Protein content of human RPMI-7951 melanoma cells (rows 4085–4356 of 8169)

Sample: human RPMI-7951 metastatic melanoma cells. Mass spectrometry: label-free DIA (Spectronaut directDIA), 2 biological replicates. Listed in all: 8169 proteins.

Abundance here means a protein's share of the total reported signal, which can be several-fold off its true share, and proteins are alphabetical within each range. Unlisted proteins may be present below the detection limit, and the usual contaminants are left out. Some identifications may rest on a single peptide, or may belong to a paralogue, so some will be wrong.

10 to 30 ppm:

| Gene name | Protein |
| --- | --- |
| ABCD1 | ATP-binding cassette sub-family D member 1 |
| ACSF3 | Malonate--CoA ligase ACSF3, mitochondrial |
| ACTR1B | Beta-centractin |
| ACY1 | Aminoacylase-1 |
| AEBP1 | Adipocyte enhancer-binding protein 1 |
| AFG2B | ATPase family gene 2 protein homolog B |
| AGPAT5 | 1-acyl-sn-glycerol-3-phosphate acyltransferase epsilon |
| AKT2 | RAC-beta serine/threonine-protein kinase |
| ANAPC1 | Anaphase-promoting complex subunit 1 |
| ANKLE2 | Ankyrin repeat and LEM domain-containing protein 2 |
| ANKMY2 | Ankyrin repeat and MYND domain-containing protein 2 |
| ARFIP2 | Arfaptin-2 |
| ARHGAP12 | Rho GTPase-activating protein 12 |
| ARHGAP45 | Rho GTPase-activating protein 45 |
| ARHGEF7 | Rho guanine nucleotide exchange factor 7 |
| ARL2BP | ADP-ribosylation factor-like protein 2-binding protein |
| ARNT | Aryl hydrocarbon receptor nuclear translocator |
| ASAP3 | Arf-GAP with SH3 domain, ANK repeat and PH domain-containing protein 3 |
| ASCC3 | Activating signal cointegrator 1 complex subunit 3 |
| ASF1A | Histone chaperone ASF1A |
| AVEN | Cell death regulator Aven |
| AVL9 | Late secretory pathway protein AVL9 homolog |
| BOLA3 | BolA-like protein 3 |
| BPTF | Nucleosome-remodeling factor subunit BPTF |
| BRAT1 | Integrator complex assembly factor BRAT1 |
| BRD2 | Bromodomain-containing protein 2 |
| BRI3BP | BRI3-binding protein |
| BUD13 | BUD13 homolog |
| C12orf57 | Protein C10 |
| C17orf75 | Protein Njmu-R1 |
| C1orf198 | Uncharacterized protein C1orf198 |
| C6orf47 | Uncharacterized protein C6orf47 |
| CAAP1 | Caspase activity and apoptosis inhibitor 1 |
| CAMK2G | Calcium/calmodulin-dependent protein kinase type II subunit gamma |
| CAPN5 | Calpain-5 |
| CC2D1B | Coiled-coil and C2 domain-containing protein 1B |
| CCDC9B | Coiled-coil domain-containing protein 9B |
| CDK4 | Cyclin-dependent kinase 4 |
| CENPC | Centromere protein C |
| CIR1 | Corepressor interacting with RBPJ 1 |
| CIT | Citron Rho-interacting kinase |
| CLIC6 | Chloride intracellular channel protein 6 |
| CNOT10 | CCR4-NOT transcription complex subunit 10 |
| COL15A1 | Collagen alpha-1(XV) chain |
| COL4A1 | Collagen alpha-1(IV) chain |
| COMMD10 | COMM domain-containing protein 10 |
| COQ8B | Atypical kinase COQ8B, mitochondrial |
| CPNE2 | Copine-2 |
| CRIPT | Cysteine-rich PDZ-binding protein |
| CRYBG1 | Beta/gamma crystallin domain-containing protein 1 |
| CTBS | Di-N-acetylchitobiase |
| CTCF | Transcriptional repressor CTCF |
| CTDNEP1 | CTD nuclear envelope phosphatase 1 |
| CTSA | Lysosomal protective protein |
| CXorf38 | Uncharacterized protein CXorf38 |
| CYP20A1 | Cytochrome P450 20A1 |
| DCTD | Deoxycytidylate deaminase |
| DDB2 | DNA damage-binding protein 2 |
| DDX51 | ATP-dependent RNA helicase DDX51 |
| DENND10 | DENN domain-containing protein 10 |
| DNAAF10 | Dynein axonemal assembly factor 10 |
| DNAJC2 | DnaJ homolog subfamily C member 2 |
| DNTTIP1 | Deoxynucleotidyltransferase terminal-interacting protein 1 |
| DOCK10 | Dedicator of cytokinesis protein 10 |
| DPT | Dermatopontin |
| DYNLL2 | Dynein light chain 2, cytoplasmic |
| ECM1 | Extracellular matrix protein 1 |
| EED | Polycomb protein EED |
| EHMT1 | Histone-lysine N-methyltransferase EHMT1 |
| ELMOD2 | ELMO domain-containing protein 2 |
| ELP5 | Elongator complex protein 5 |
| EP300 | Histone acetyltransferase p300 |
| ERAP2 | Endoplasmic reticulum aminopeptidase 2 |
| ERI3 | ERI1 exoribonuclease 3 |
| EXOC5 | Exocyst complex component 5 |
| FADS2 | Acyl-CoA 6-desaturase |
| FAM118B | Protein FAM118B |
| FAM120C | Constitutive coactivator of PPAR-gamma-like protein 2 |
| FAM210A | Protein FAM210A |
| FASTKD2 | FAST kinase domain-containing protein 2, mitochondrial |
| FCF1 | rRNA-processing protein FCF1 homolog |
| FERMT3 | Fermitin family homolog 3 |
| FHIP2A | FHF complex subunit HOOK interacting protein 2A |
| FLAD1 | FAD synthase |
| FMNL3 | Formin-like protein 3 |
| FN3KRP | Ketosamine-3-kinase |
| FOSL2 | Fos-related antigen 2 |
| FRYL | Protein furry homolog-like |
| FTH1 | Ferritin heavy chain |
| GATC | Glutamyl-tRNA(Gln) amidotransferase subunit C, mitochondrial |
| GCA | Grancalcin |
| GCC2 | GRIP and coiled-coil domain-containing protein 2 |
| GEMIN6 | Gem-associated protein 6 |
| GLIPR2 | Golgi-associated plant pathogenesis-related protein 1 |
| GLMN | Glomulin |
| GNE | Bifunctional UDP-N-acetylglucosamine 2-epimerase/N-acetylmannosamine kinase |
| GNPAT | Dihydroxyacetone phosphate acyltransferase |
| GOLPH3L | Golgi phosphoprotein 3-like |
| GREB1 | Protein GREB1 |
| GTF2H1 | General transcription factor IIH subunit 1 |
| GYPC | Glycophorin-C |
| HCFC2 | Host cell factor 2 |
| HDHD2 | Haloacid dehalogenase-like hydrolase domain-containing protein 2 |
| HECTD3 | E3 ubiquitin-protein ligase HECTD3 |
| HMGCS1 | Hydroxymethylglutaryl-CoA synthase, cytoplasmic |
| HMOX1 | Heme oxygenase 1 |
| INA | Alpha-internexin |
| INTS10 | Integrator complex subunit 10 |
| INTS11 | Integrator complex subunit 11 |
| INTS7 | Integrator complex subunit 7 |
| IPO11 | Importin-11 |
| IQCC | IQ domain-containing protein C |
| IREB2 | Iron-responsive element-binding protein 2 |
| JUNB | Transcription factor JunB |
| KAT7 | Histone acetyltransferase KAT7 |
| KCMF1 | E3 ubiquitin-protein ligase KCMF1 |
| KDM4B | Lysine-specific demethylase 4B |
| KDM5C | Lysine-specific demethylase 5C |
| KDSR | 3-ketodihydrosphingosine reductase |
| KGD4 | Alpha-ketoglutarate dehydrogenase component 4 |
| KIF5C | Kinesin heavy chain isoform 5C |
| KNTC1 | Kinetochore-associated protein 1 |
| KRAS | GTPase KRas |
| LDB1 | LIM domain-binding protein 1 |
| LMF2 | Lipase maturation factor 2 |
| LRCH3 | DISP complex protein LRCH3 |
| LRCH4 | Leucine-rich repeat and calponin homology domain-containing protein 4 |
| LTN1 | E3 ubiquitin-protein ligase listerin |
| LYSMD2 | LysM and putative peptidoglycan-binding domain-containing protein 2 |
| MAN2A2 | Alpha-mannosidase 2x |
| MAPK9 | Mitogen-activated protein kinase 9 |
| MARK3 | MAP/microtubule affinity-regulating kinase 3 |
| MARVELD1 | MARVEL domain-containing protein 1 |
| MCRIP1 | Mapk-regulated corepressor-interacting protein 1 |
| MED16 | Mediator of RNA polymerase II transcription subunit 16 |
| MED27 | Mediator of RNA polymerase II transcription subunit 27 |
| MICAL1 | [F-actin]-monooxygenase MICAL1 |
| MICOS10 | MICOS complex subunit MIC10 |
| MIEF1 | Mitochondrial ribosome and complex I assembly factor AltMIEF1 |
| MINDY3 | Ubiquitin carboxyl-terminal hydrolase MINDY-3 |
| MITF | Microphthalmia-associated transcription factor |
| MLF2 | Myeloid leukemia factor 2 |
| MORF4L2 | Mortality factor 4-like protein 2 |
| MOSPD2 | Motile sperm domain-containing protein 2 |
| MRPL32 | Large ribosomal subunit protein bL32m |
| MRPL48 | Large ribosomal subunit protein mL48 |
| MRPL51 | Large ribosomal subunit protein mL51 |
| MRPS33 | Small ribosomal subunit protein mS33 |
| MSRB2 | Methionine-R-sulfoxide reductase B2, mitochondrial |
| MT-ND1 | NADH-ubiquinone oxidoreductase chain 1 |
| MTFR1L | Mitochondrial fission regulator 1-like |
| MTPAP | Poly(A) RNA polymerase, mitochondrial |
| MYO6 | Unconventional myosin-VI |
| NDE1 | Nuclear distribution protein nudE homolog 1 |
| NDUFAF4 | NADH dehydrogenase [ubiquinone] 1 alpha subcomplex assembly factor 4 |
| NGFR | Tumor necrosis factor receptor superfamily member 16 |
| NIPBL | Nipped-B-like protein |
| NISCH | Nischarin |
| NKAP | NF-kappa-B-activating protein |
| NOL4L | Nucleolar protein 4-like |
| NOM1 | Nucleolar MIF4G domain-containing protein 1 |
| NOP53 | Ribosome biogenesis protein NOP53 |
| NSUN5 | 28S rRNA (cytosine-C(5))-methyltransferase |
| NT5C3A | Cytosolic 5'-nucleotidase 3A |
| NUDT16L1 | Tudor-interacting repair regulator protein |
| NUDT2 | Bis(5'-nucleosyl)-tetraphosphatase [asymmetrical] |
| NUP42 | Nucleoporin NUP42 |
| OGFOD1 | Prolyl 3-hydroxylase OGFOD1 |
| ORC4 | Origin recognition complex subunit 4 |
| ORC5 | Origin recognition complex subunit 5 |
| ORMDL2 | ORM1-like protein 2 |
| OSBPL10 | Oxysterol-binding protein-related protein 10 |
| OSGEPL1 | tRNA N6-adenosine threonylcarbamoyltransferase, mitochondrial |
| OTUD4 | OTU domain-containing protein 4 |
| OTULIN | Ubiquitin thioesterase otulin |
| P3H2 | Prolyl 3-hydroxylase 2 |
| PAM | Peptidyl-glycine alpha-amidating monooxygenase |
| PAXBP1 | PAX3- and PAX7-binding protein 1 |
| PCBD1 | Pterin-4-alpha-carbinolamine dehydratase |
| PCOLCE | Procollagen C-endopeptidase enhancer 1 |
| PDCD2 | Programmed cell death protein 2 |
| PDPK1 | 3-phosphoinositide-dependent protein kinase 1 |
| PDZD11 | PDZ domain-containing protein 11 |
| PFKFB2 | 6-phosphofructo-2-kinase/fructose-2,6-bisphosphatase 2 |
| PHYH | Phytanoyl-CoA dioxygenase, peroxisomal |
| PI4KA | Phosphatidylinositol 4-kinase alpha |
| PLD1 | Phospholipase D1 |
| PLSCR1 | Phospholipid scramblase 1 |
| POLR3C | DNA-directed RNA polymerase III subunit RPC3 |
| POLR3GL | DNA-directed RNA polymerase III subunit RPC7-like |
| PREPL | Prolyl endopeptidase-like |
| PSEN1 | Presenilin-1 |
| PTGR2 | Prostaglandin reductase 2 |
| PTTG1IP | Pituitary tumor-transforming gene 1 protein-interacting protein |
| PXMP2 | Peroxisomal membrane protein 2 |
| RAB4B | Ras-related protein Rab-4B |
| RAB8B | Ras-related protein Rab-8B |
| RABGAP1 | Rab GTPase-activating protein 1 |
| RBBP6 | E3 ubiquitin-protein ligase RBBP6 |
| RBM34 | RNA-binding protein 34 |
| RELCH | RAB11-binding protein RELCH |
| RIMOC1 | RAB7A-interacting MON1-CCZ1 complex subunit 1 |
| RINT1 | RAD50-interacting protein 1 |
| RIOX1 | Ribosomal oxygenase 1 |
| RMND5A | E3 ubiquitin-protein transferase RMND5A |
| RPL39/RPL39P5 | Large ribosomal subunit protein eL39 |
| RPS6KA1 | Ribosomal protein S6 kinase alpha-1 |
| SCOC | Short coiled-coil protein |
| SDHAF2 | Succinate dehydrogenase assembly factor 2, mitochondrial |
| SEC22A | Vesicle-trafficking protein SEC22a |
| SEL1L | Protein sel-1 homolog 1 |
| SELENBP1 | Methanethiol oxidase |
| SELENOI | Ethanolaminephosphotransferase 1 |
| SFT2D3 | Vesicle transport protein SFT2C |
| SHMT1 | Serine hydroxymethyltransferase, cytosolic |
| SIGMAR1 | Sigma non-opioid intracellular receptor 1 |
| SLC25A14 | Brain mitochondrial carrier protein 1 |
| SLC27A1 | Long-chain fatty acid transport protein 1 |
| SLC27A4 | Long-chain fatty acid transport protein 4 |
| SLC39A3 | Zinc transporter ZIP3 |
| SLC6A6 | Sodium- and chloride-dependent taurine transporter |
| SMG9 | Nonsense-mediated mRNA decay factor SMG9 |
| SNF8 | Vacuolar-sorting protein SNF8 |
| SORBS2 | Sorbin and SH3 domain-containing protein 2 |
| SORT1 | Sortilin |
| SQLE | Squalene monooxygenase |
| SRBD1 | S1 RNA-binding domain-containing protein 1 |
| STK17A | Serine/threonine-protein kinase 17A |
| TAB1 | TGF-beta-activated kinase 1 and MAP3K7-binding protein 1 |
| TAOK1 | Serine/threonine-protein kinase TAO1 |
| TBC1D10A | TBC1 domain family member 10A |
| TBC1D10B | TBC1 domain family member 10B |
| TBC1D17 | TBC1 domain family member 17 |
| TBC1D25 | TBC1 domain family member 25 |
| TBC1D8B | TBC1 domain family member 8B |
| TCEAL3 | Transcription elongation factor A protein-like 3 |
| TFCP2 | Alpha-globin transcription factor CP2 |
| TFE3 | Transcription factor E3 |
| THOC7 | THO complex subunit 7 |
| TIA1 | Cytotoxic granule associated RNA binding protein TIA1 |
| TMEM51 | Transmembrane protein 51 |
| TPPP3 | Tubulin polymerization-promoting protein family member 3 |
| TRAM2 | Translocating chain-associated membrane protein 2 |
| TRIM4 | E3 ubiquitin-protein ligase TRIM4 |
| TRIM47 | E3 ubiquitin-protein ligase TRIM47 |
| TRIP4 | Activating signal cointegrator 1 |
| TRIT1 | tRNA dimethylallyltransferase |
| TRMT2A | tRNA (uracil-5-)-methyltransferase homolog A |
| TSPAN3 | Tetraspanin-3 |
| TSR3 | 18S rRNA aminocarboxypropyltransferase |
| UBA7 | Ubiquitin-like modifier-activating enzyme 7 |
| UBAP2 | Ubiquitin-associated protein 2 |
| URI1 | Unconventional prefoldin RPB5 interactor 1 |
| USE1 | Vesicle transport protein USE1 |
| USF1 | Upstream stimulatory factor 1 |
| USP16 | Ubiquitin carboxyl-terminal hydrolase 16 |
| USP48 | Ubiquitin carboxyl-terminal hydrolase 48 |
| USP6NL | USP6 N-terminal-like protein |
| VPS26C | Vacuolar protein sorting-associated protein 26C |
| VPS72 | Vacuolar protein sorting-associated protein 72 homolog |
| VTI1B | Vesicle transport through interaction with t-SNAREs homolog 1B |
| WARS2 | Tryptophan--tRNA ligase, mitochondrial |
| XPNPEP3 | Xaa-Pro aminopeptidase 3 |
| YTHDC2 | 3'-5' RNA helicase YTHDC2 |
| ZFAND3 | AN1-type zinc finger protein 3 |
| ZFP91 | E3 ubiquitin-protein ligase ZFP91 |
| ZFYVE19 | Abscission/NoCut checkpoint regulator |
| ZMIZ1 | Zinc finger MIZ domain-containing protein 1 |
| ZNF148 | Zinc finger protein 148 |
| ZNF318 | Zinc finger protein 318 |
| ZNF732/ZNF141/ZNF718/… | Zinc finger protein 732 |
| ZNF830 | Zinc finger protein 830 |